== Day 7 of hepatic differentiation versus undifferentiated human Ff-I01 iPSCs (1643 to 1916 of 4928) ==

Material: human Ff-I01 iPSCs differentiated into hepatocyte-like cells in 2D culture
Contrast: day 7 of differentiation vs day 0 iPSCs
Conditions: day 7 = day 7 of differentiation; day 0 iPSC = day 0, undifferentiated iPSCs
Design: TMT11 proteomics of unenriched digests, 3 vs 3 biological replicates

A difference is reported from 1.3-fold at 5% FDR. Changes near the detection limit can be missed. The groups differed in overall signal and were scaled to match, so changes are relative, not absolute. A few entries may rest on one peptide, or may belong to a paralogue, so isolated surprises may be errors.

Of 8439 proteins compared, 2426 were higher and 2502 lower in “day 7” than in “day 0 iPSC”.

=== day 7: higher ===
Protein FAM210B, mitochondrial (FAM210B): 2.5×, 2/2 agree; Plexin-A1 (PLXNA1): 2.5×, 3/3 agree; Serine/threonine-protein kinase RIO3 (RIOK3): 2.5×, 3/3 agree; Hypermethylated in cancer 2 protein (HIC2): 2.5×, 3/3 agree; Adenosine 3'-phospho 5'-phosphosulfate transporter 1 (SLC35B2): 2.5×, 3/3 agree; Leukemia inhibitory factor receptor (LIFR): 2.5×, 3/3 agree; Cytidine deaminase (CDA): 2.5×, 2/2 agree; Vesicle transport protein GOT1B (GOLT1B): 2.5×, 3/3 agree; Zinc fingers and homeoboxes protein 1 (ZHX1): 2.5×, 2/2 agree; Ribosome-binding protein 1 (RRBP1): 2.5×, 3/3 agree; Dolichyl-diphosphooligosaccharide--protein glycosyltransferase subunit 2 (RPN2): 2.5×, 3/3 agree; CD59 glycoprotein (CD59): 2.5×, 3/3 agree; GTP cyclohydrolase 1 (GCH1): 2.5×, 3/3 agree; Torsin-1A (TOR1A): 2.5×, 3/3 agree; E3 ubiquitin-protein ligase RNF216 (RNF216): 2.5×, 2/2 agree; Vitamin K epoxide reductase complex subunit 1 (VKORC1): 2.5×, 3/3 agree; ER membrane protein complex subunit 8 (EMC8): 2.5×, 3/3 agree; Nuclear cap-binding protein subunit 3 (NCBP3): 2.5×, 3/3 agree; DCN1-like protein 3 (DCUN1D3): 2.5×, 3/3 agree; Choline transporter-like protein 2 (SLC44A2): 2.5×, 3/3 agree; Phosphatidylcholine transfer protein (PCTP): 2.5×, 3/3 agree; Leucine-rich repeat and calponin homology domain-containing protein 4 (LRCH4): 2.5×, 3/3 agree; Retinol dehydrogenase 14 (RDH14): 2.5×, 3/3 agree.
Laminin subunit alpha-5 (LAMA5): 2.5×, 3/3 agree; Rho-related GTP-binding protein RhoG (RHOG): 2.5×, 3/3 agree; Sodium-coupled neutral amino acid transporter 7 (SLC38A7): 2.5×, 3/3 agree; Mpv17-like protein 2 (MPV17L2): 2.5×, 2/2 agree; Lysophosphatidylserine lipase ABHD12 (ABHD12): 2.5×, 3/3 agree; Deoxyribonuclease-2-alpha (DNASE2): 2.5×, 3/3 agree; Calcium/calmodulin-dependent protein kinase type II subunit beta (CAMK2B): 2.5×, 2/2 agree; Membrane-associated progesterone receptor component 1 (PGRMC1): 2.5×, 3/3 agree; Vimentin (VIM): 2.4×, 3/3 agree; Transmembrane protein 131 (TMEM131): 2.4×, 3/3 agree; Rhomboid domain-containing protein 3 (RHBDD3): 2.4×, 3/3 agree; RNA-binding protein 47 (RBM47): 2.4×, 3/3 agree; Serum paraoxonase/arylesterase 2 (PON2): 2.4×, 3/3 agree; Coiled-coil domain-containing protein 174 (CCDC174): 2.4×, 3/3 agree; Oligosaccharyltransferase complex subunit OSTC (OSTC): 2.4×, 3/3 agree; Dol-P-Man:Man(7)GlcNAc(2)-PP-Dol alpha-1,6-mannosyltransferase (ALG12): 2.4×, 3/3 agree; MLN64 N-terminal domain homolog (STARD3NL): 2.4×, 3/3 agree; Phosphatidylinositol N-acetylglucosaminyltransferase subunit Q (PIGQ): 2.4×, 3/3 agree; Ectonucleoside triphosphate diphosphohydrolase 4 (ENTPD4): 2.4×, 3/3 agree; Zinc finger matrin-type protein 3 (ZMAT3): 2.4×, 3/3 agree; Microfibrillar-associated protein 2 (MFAP2): 2.4×, 3/3 agree; Flt3-interacting zinc finger protein 1 (FIZ1): 2.4×, 3/3 agree; Bone morphogenetic protein receptor type-2 (BMPR2): 2.4×, 3/3 agree.
Erlin-1 (ERLIN1): 2.4×, 3/3 agree; Large ribosomal subunit protein uL30m (MRPL30): 2.4×, 3/3 agree; Transmembrane protein 184C (TMEM184C): 2.4×, 3/3 agree; Transmembrane protein 87B (TMEM87B): 2.4×, 3/3 agree; Ras-related protein Rab-10 (RAB10): 2.4×, 3/3 agree; Guanine nucleotide-binding protein G(s) subunit alpha isoforms short (GNAS): 2.4×, 3/3 agree; Dual specificity protein kinase CLK3 (CLK3): 2.4×, 3/3 agree; Succinate--CoA ligase [ADP/GDP-forming] subunit alpha, mitochondrial (SUCLG1): 2.4×, 3/3 agree; Discoidin, CUB and LCCL domain-containing protein 1 (DCBLD1): 2.4×, 3/3 agree; Heparan-sulfate 6-O-sulfotransferase 1 (HS6ST1): 2.4×, 2/2 agree; Promethin (TMEM159): 2.4×, 3/3 agree; Glycerol-3-phosphate acyltransferase 4 (GPAT4): 2.4×, 3/3 agree; Protein ARV1 (ARV1): 2.4×, 3/3 agree; UBX domain-containing protein 4 (UBXN4): 2.4×, 3/3 agree; Taperin (TPRN): 2.4×, 3/3 agree; Proprotein convertase subtilisin/kexin type 9 (PCSK9): 2.4×, 3/3 agree; Peptidyl-prolyl cis-trans isomerase FKBP14 (FKBP14): 2.4×, 3/3 agree; Equilibrative nucleoside transporter 3 (SLC29A3): 2.4×, 3/3 agree; Group XIIA secretory phospholipase A2 (PLA2G12A): 2.4×, 3/3 agree; Cytochrome c oxidase assembly protein COX19 (COX19): 2.4×, 3/3 agree; H/ACA ribonucleoprotein complex subunit 3 (NOP10): 2.4×, 3/3 agree; GH3 domain-containing protein (GHDC): 2.4×, 3/3 agree; Tyrosine-protein phosphatase non-receptor type 1 (PTPN1): 2.4×, 3/3 agree.
Transmembrane protein 120A (TMEM120A): 2.4×, 3/3 agree; Inositol polyphosphate 5-phosphatase K (INPP5K): 2.4×, 3/3 agree; Coiled-coil domain-containing protein 106 (CCDC106): 2.4×, 2/2 agree; Schlafen family member 5 (SLFN5): 2.4×, 3/3 agree; Rho family-interacting cell polarization regulator 1 (RIPOR1): 2.4×, 3/3 agree; Nucleobindin-2 (NUCB2): 2.4×, 3/3 agree; Collagen alpha-5(IV) chain (COL4A5): 2.4×, 3/3 agree; Zinc fingers and homeoboxes protein 3 (ZHX3): 2.4×, 3/3 agree; Heat shock 70 kDa protein 12B (HSPA12B): 2.4×, 3/3 agree; Uncharacterized protein C19orf47 (C19orf47): 2.4×, 3/3 agree; Probable splicing factor YJU2B (YJU2B): 2.4×, 2/2 agree; 1-acyl-sn-glycerol-3-phosphate acyltransferase beta (AGPAT2): 2.4×, 3/3 agree; Palmitoyltransferase ZDHHC7 (ZDHHC7): 2.4×, 3/3 agree; Protein NATD1 (NATD1): 2.4×, 3/3 agree; ATP-binding cassette sub-family B member 10, mitochondrial (ABCB10): 2.4×, 3/3 agree; Serine/arginine-rich splicing factor 8 (SRSF8): 2.4×, 3/3 agree; Golgin subfamily A member 2 (GOLGA2): 2.4×, 3/3 agree; Mannosyl-oligosaccharide 1,2-alpha-mannosidase IB (MAN1A2): 2.4×, 3/3 agree; Lysophospholipid acyltransferase 5 (LPCAT3): 2.4×, 3/3 agree; Carbohydrate sulfotransferase 9 (CHST9): 2.4×, 3/3 agree; NF-X1-type zinc finger protein NFXL1 (NFXL1): 2.4×, 3/3 agree; Zinc finger and BTB domain-containing protein 34 (ZBTB34): 2.4×, 3/3 agree; COX assembly mitochondrial protein 2 homolog (CMC2): 2.4×, 3/3 agree.
Golgi pH regulator A (GPR89A): 2.4×, 3/3 agree; Sialidase-1 (NEU1): 2.4×, 3/3 agree; Zinc finger protein 445 (ZNF445): 2.4×, 3/3 agree; Lanosterol 14-alpha demethylase (CYP51A1): 2.4×, 3/3 agree; Zinc finger protein 724 (ZNF724): 2.4×, 3/3 agree; Uridine phosphorylase 1 (UPP1): 2.4×, 3/3 agree; Endoplasmic reticulum resident protein 29 (ERP29): 2.3×, 3/3 agree; Mannosyl-oligosaccharide 1,2-alpha-mannosidase IA (MAN1A1): 2.3×, 3/3 agree; Guanine nucleotide-binding protein G(I)/G(S)/G(T) subunit beta-2 (GNB2): 2.3×, 3/3 agree; Sperm-specific antigen 2 (SSFA2): 2.3×, 3/3 agree; Zinc finger protein 592 (ZNF592): 2.3×, 3/3 agree; Plakophilin-3 (PKP3): 2.3×, 3/3 agree; BLOC-1-related complex subunit 8 (BORCS8): 2.3×, 3/3 agree; E3 ubiquitin-protein ligase synoviolin (SYVN1): 2.3×, 2/2 agree; Ceramide synthase 1 (CERS1): 2.3×, 3/3 agree; Transmembrane protein 245 (TMEM245): 2.3×, 3/3 agree; Prolyl 4-hydroxylase subunit alpha-1 (P4HA1): 2.3×, 3/3 agree; Serpin B6 (SERPINB6): 2.3×, 3/3 agree; Ragulator complex protein LAMTOR1 (LAMTOR1): 2.3×, 3/3 agree; 2-hydroxyacyl-CoA lyase 2 (ILVBL): 2.3×, 3/3 agree; Transmembrane protein 14C (TMEM14C): 2.3×, 3/3 agree; Serum response factor-binding protein 1 (SRFBP1): 2.3×, 3/3 agree; Chondroitin sulfate synthase 2 (CHPF): 2.3×, 3/3 agree.
Chitobiosyldiphosphodolichol beta-mannosyltransferase (ALG1): 2.3×, 3/3 agree; Membralin (TMEM259): 2.3×, 3/3 agree; 28S rRNA (cytosine(4447)-C(5))-methyltransferase (NOP2): 2.3×, 3/3 agree; NKAP domain containing 1 (C11orf57): 2.3×, 3/3 agree; B-cell receptor-associated protein 29 (BCAP29): 2.3×, 3/3 agree; Lon protease homolog 2, peroxisomal (LONP2): 2.3×, 3/3 agree; Cyclin-dependent kinase 6 (CDK6): 2.3×, 3/3 agree; Palmitoyltransferase ZDHHC21 (ZDHHC21): 2.3×, 2/2 agree; Very-long-chain enoyl-CoA reductase (TECR): 2.3×, 3/3 agree; Basement membrane-specific heparan sulfate proteoglycan core protein (HSPG2): 2.3×, 3/3 agree; Ragulator complex protein LAMTOR3 (LAMTOR3): 2.3×, 3/3 agree; Leucine zipper putative tumor suppressor 1 (LZTS1): 2.3×, 3/3 agree; NAD-dependent protein deacetylase sirtuin-7 (SIRT7): 2.3×, 3/3 agree; Chloride channel protein 2 (CLCN2): 2.3×, 3/3 agree; Cell adhesion molecule 1 (CADM1): 2.3×, 3/3 agree; Zinc finger protein 91 (ZNF91): 2.3×, 3/3 agree; Uncharacterized protein C6orf203 (C6orf203): 2.3×, 3/3 agree; FERM, RhoGEF and pleckstrin domain-containing protein 1 (FARP1): 2.3×, 3/3 agree; TNF receptor-associated factor 4 (TRAF4): 2.3×, 3/3 agree; Neurofilament medium polypeptide (NEFM): 2.3×, 3/3 agree; Protein chibby homolog 1 (CBY1): 2.3×, 3/3 agree; Polypeptide N-acetylgalactosaminyltransferase 11 (GALNT11): 2.3×, 3/3 agree.

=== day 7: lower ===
Mitogen-activated protein kinase 9 (MAPK9): 2.3×, 3/3 agree; Ubiquitin carboxyl-terminal hydrolase (USP11): 2.3×, 3/3 agree; Inositol polyphosphate 5-phosphatase OCRL (OCRL): 2.3×, 3/3 agree; E3 ubiquitin-protein ligase UBR3 (UBR3): 2.3×, 3/3 agree; Protein phosphatase 1A (PPM1A): 2.3×, 3/3 agree; Krueppel-like factor 13 (KLF13): 2.3×, 3/3 agree; EH domain-containing protein 2 (EHD2): 2.3×, 3/3 agree; Prolyl endopeptidase-like (PREPL): 2.3×, 3/3 agree; Guanine nucleotide exchange factor VAV2 (VAV2): 2.3×, 3/3 agree; GDP-mannose 4,6 dehydratase (GMDS): 2.3×, 3/3 agree; Hsc70-interacting protein (ST13): 2.3×, 3/3 agree; COP9 signalosome complex subunit 3 (COPS3): 2.3×, 3/3 agree; PMS1 protein homolog 1 (PMS1): 2.3×, 3/3 agree; Tubulin-specific chaperone E (TBCE): 2.3×, 3/3 agree; Cullin-associated NEDD8-dissociated protein 1 (CAND1): 2.3×, 3/3 agree; Equilibrative nucleoside transporter 1 (SLC29A1): 2.3×, 3/3 agree; N-alpha-acetyltransferase 15, NatA auxiliary subunit (NAA15): 2.3×, 3/3 agree; Obg-like ATPase 1 (OLA1): 2.3×, 3/3 agree; B1AN89: 2.3×, 3/3 agree; Chromatin assembly factor 1 subunit B (CHAF1B): 2.3×, 3/3 agree; Kinesin-like protein KIF20A (KIF20A): 2.3×, 3/3 agree; Zinc finger FYVE domain-containing protein 21 (ZFYVE21): 2.3×, 3/3 agree; DNA polymerase (POLE): 2.3×, 3/3 agree; Sperm-associated antigen 5 (SPAG5): 2.3×, 3/3 agree; Mth938 domain-containing protein (AAMDC): 2.3×, 3/3 agree; Palmitoyltransferase ZDHHC14 (ZDHHC14): 2.3×, 3/3 agree; Serine dehydratase-like (SDSL): 2.3×, 3/3 agree; tRNA wybutosine-synthesizing protein 3 homolog (TYW3): 2.3×, 3/3 agree; Acyl-CoA dehydrogenase family member 10 (ACAD10): 2.3×, 3/3 agree.
Sodium-coupled neutral amino acid transporter 2 (SLC38A2): 2.3×, 2/2 agree; Anaphase-promoting complex subunit 7 (ANAPC7): 2.3×, 3/3 agree; 40S ribosomal protein S15 (RPS15): 2.3×, 3/3 agree; Chromosome transmission fidelity protein 18 homolog (CHTF18): 2.3×, 3/3 agree; N-lysine methyltransferase SETD6 (SETD6): 2.3×, 2/2 agree; Cystathionine beta-synthase (CBS): 2.3×, 3/3 agree; Small ribosomal subunit protein eS4, X isoform (RPS4X): 2.3×, 3/3 agree; 40S ribosomal protein S4, Y isoform 1 (RPS4Y1): 2.3×, 3/3 agree; Superkiller complex protein 3 (SKIC3): 2.3×, 3/3 agree; Abnormal spindle-like microcephaly-associated protein (ASPM): 2.3×, 3/3 agree; E3 ubiquitin-protein ligase CBL (CBL): 2.3×, 3/3 agree; Translation initiation factor eIF2 assembly protein (CDC123): 2.3×, 3/3 agree; Mitogen-activated protein kinase kinase kinase 4 (MAP3K4): 2.3×, 3/3 agree; RPA-interacting protein (RPAIN): 2.3×, 3/3 agree; Transcription elongation factor A protein-like 5 (TCEAL5): 2.3×, 3/3 agree; HAUS augmin-like complex subunit 2 (HAUS2): 2.3×, 3/3 agree; Protein ecdysoneless homolog (ECD): 2.3×, 3/3 agree; La-related protein 7 (LARP7): 2.3×, 3/3 agree; Eukaryotic peptide chain release factor GTP-binding subunit ERF3B (GSPT2): 2.3×, 3/3 agree; Importin-7 (IPO7): 2.3×, 3/3 agree; Mitochondrial import receptor subunit TOM34 (TOMM34): 2.3×, 3/3 agree; Atypical kinase COQ8A, mitochondrial (COQ8A): 2.3×, 3/3 agree; Eukaryotic peptide chain release factor GTP-binding subunit ERF3A (GSPT1): 2.3×, 3/3 agree; N-acetyltaurine hydrolase (PTER): 2.3×, 3/3 agree; ADP-ribosylation factor-like protein 3 (ARL3): 2.3×, 3/3 agree; Phosphatidate phosphatase LPIN2 (LPIN2): 2.3×, 2/2 agree; CXXC-type zinc finger protein 5 (CXXC5): 2.3×, 3/3 agree; Thiopurine S-methyltransferase (TPMT): 2.3×, 3/3 agree; GSK-3-binding protein FRAT2 (FRAT2): 2.3×, 2/2 agree.
Zinc finger protein 10 (ZNF268): 2.3×, 3/3 agree; 1-phosphatidylinositol 4,5-bisphosphate phosphodiesterase gamma-1 (PLCG1): 2.3×, 3/3 agree; Eukaryotic initiation factor 4A-I (EIF4A1): 2.3×, 3/3 agree; Prolow-density lipoprotein receptor-related protein 1 (LRP1): 2.3×, 3/3 agree; Eukaryotic translation initiation factor 3 subunit J (EIF3J): 2.3×, 3/3 agree; IQ calmodulin-binding motif-containing protein 1 (IQCB1): 2.3×, 3/3 agree; Transcription factor BTF3 homolog 4 (BTF3L4): 2.3×, 3/3 agree; Dynein axonemal assembly factor 10 (DNAAF10): 2.3×, 3/3 agree; Zinc finger MIZ domain-containing protein 2 (ZMIZ2): 2.3×, 2/2 agree; Cytosolic Fe-S cluster assembly factor NUBP1 (NUBP1): 2.3×, 3/3 agree; Aldo-keto reductase family 1 member C3 (AKR1C3): 2.3×, 3/3 agree; Protein Jumonji (JARID2): 2.3×, 3/3 agree; Tubulin alpha-1B chain (TUBA1B): 2.3×, 3/3 agree; N-alpha-acetyltransferase 10 (NAA10): 2.3×, 3/3 agree; Dynamin-1-like protein (DNM1L): 2.3×, 3/3 agree; E3 ubiquitin-protein ligase RAD18 (RAD18): 2.3×, 3/3 agree; Tubulin beta chain (TUBB): 2.3×, 3/3 agree; Zinc phosphodiesterase ELAC protein 2 (ELAC2): 2.3×, 3/3 agree; Peroxisomal sarcosine oxidase (PIPOX): 2.3×, 3/3 agree; DNA annealing helicase and endonuclease ZRANB3 (ZRANB3): 2.3×, 3/3 agree; G2 and S phase-expressed protein 1 (GTSE1): 2.3×, 3/3 agree; Prefoldin subunit 4 (PFDN4): 2.3×, 3/3 agree; Pseudouridine-5-phosphatase (HDHD1): 2.3×, 3/3 agree; Kinase suppressor of Ras 1 (KSR1): 2.3×, 3/3 agree; Eukaryotic translation initiation factor 4 gamma 1 (EIF4G1): 2.3×, 3/3 agree; m7GpppX diphosphatase (DCPS): 2.2×, 3/3 agree; Telomere length regulation protein TEL2 homolog (TELO2): 2.2×, 3/3 agree; Eukaryotic translation initiation factor 2D (EIF2D): 2.2×, 3/3 agree; Heat shock 70 kDa protein 4 (HSPA4): 2.2×, 3/3 agree.
Protein LCHN (KIAA1147): 2.2×, 3/3 agree; E3 ubiquitin-protein ligase E3D (UBE3D): 2.2×, 3/3 agree; Eukaryotic translation initiation factor 1 (EIF1): 2.2×, 3/3 agree; Rho GTPase-activating protein 4 (ARHGAP4): 2.2×, 3/3 agree; Sorting nexin-12 (SNX12): 2.2×, 3/3 agree; Glucosamine-6-phosphate deaminase 2 (GNPDA2): 2.2×, 3/3 agree; Autism susceptibility gene 2 protein (AUTS2): 2.2×, 2/2 agree; RecQ-mediated genome instability protein 1 (RMI1): 2.2×, 3/3 agree; Sorbin and SH3 domain-containing protein 1 (SORBS1): 2.2×, 3/3 agree; DNA (cytosine-5)-methyltransferase 3B (DNMT3B): 2.2×, 3/3 agree; Serine/threonine-protein kinase DCLK1 (DCLK1): 2.2×, 3/3 agree; Moesin (MSN): 2.2×, 3/3 agree; tRNA (guanine-N(7)-)-methyltransferase (METTL1): 2.2×, 3/3 agree; Ubiquitin carboxyl-terminal hydrolase 5 (USP5): 2.2×, 3/3 agree; Histone chaperone ASF1B (ASF1B): 2.2×, 3/3 agree; Cytoplasmic tRNA 2-thiolation protein 2 (CTU2): 2.2×, 3/3 agree; Myosin regulatory light polypeptide 9 (MYL9): 2.2×, 3/3 agree; MOB kinase activator 1B (MOB1B): 2.2×, 3/3 agree; Cell division cycle protein 27 homolog (CDC27): 2.2×, 3/3 agree; Peptidyl-prolyl cis-trans isomerase D (PPID): 2.2×, 3/3 agree; Endophilin-A2 (SH3GL1): 2.2×, 3/3 agree; Cell division cycle 7-related protein kinase (CDC7): 2.2×, 3/3 agree; H/ACA ribonucleoprotein complex non-core subunit NAF1 (NAF1): 2.2×, 3/3 agree; eIF5-mimic protein 2 (BZW1): 2.2×, 3/3 agree; Glyceraldehyde-3-phosphate dehydrogenase (GAPDH): 2.2×, 3/3 agree; HBS1-like protein (HBS1L): 2.2×, 3/3 agree; Galectin-3 (LGALS3): 2.2×, 3/3 agree; Breast cancer anti-estrogen resistance protein 1 (BCAR1): 2.2×, 3/3 agree; Probable ATP-dependent RNA helicase DDX6 (DDX6): 2.2×, 3/3 agree.
Large ribosomal subunit protein uL30 (RPL7): 2.2×, 3/3 agree; Choline/ethanolamine kinase (CHKB): 2.2×, 2/2 agree; Triokinase/FMN cyclase (TKFC): 2.2×, 3/3 agree; MMS19 nucleotide excision repair protein homolog (MMS19): 2.2×, 3/3 agree; Rab3 GTPase-activating protein catalytic subunit (RAB3GAP1): 2.2×, 3/3 agree; DNA repair protein RAD51 homolog 4 (RAD51D): 2.2×, 3/3 agree; Centromere protein S (APITD1): 2.2×, 2/2 agree; Deoxyhypusine hydroxylase (DOHH): 2.2×, 3/3 agree; Plastin-1 (PLS1): 2.2×, 3/3 agree; Farnesyl pyrophosphate synthase (FDPS): 2.2×, 3/3 agree; Protein FAN (NSMAF): 2.2×, 3/3 agree; Eukaryotic translation initiation factor 4 gamma 3 (EIF4G3): 2.2×, 3/3 agree; CLIP-associating protein 2 (CLASP2): 2.2×, 3/3 agree; Glycine--tRNA ligase (GARS1): 2.2×, 3/3 agree; G-protein coupled receptor-associated sorting protein 2 (GPRASP2): 2.2×, 2/2 agree; Cytoplasmic FMR1-interacting protein 2 (CYFIP2): 2.2×, 3/3 agree; Histone-arginine methyltransferase CARM1 (CARM1): 2.2×, 3/3 agree; Protein LTV1 homolog (LTV1): 2.2×, 3/3 agree; Chronophin (PDXP): 2.2×, 3/3 agree; cAMP-dependent protein kinase type I-beta regulatory subunit (PRKAR1B): 2.2×, 3/3 agree; Hsp90 co-chaperone Cdc37-like 1 (CDC37L1): 2.2×, 3/3 agree.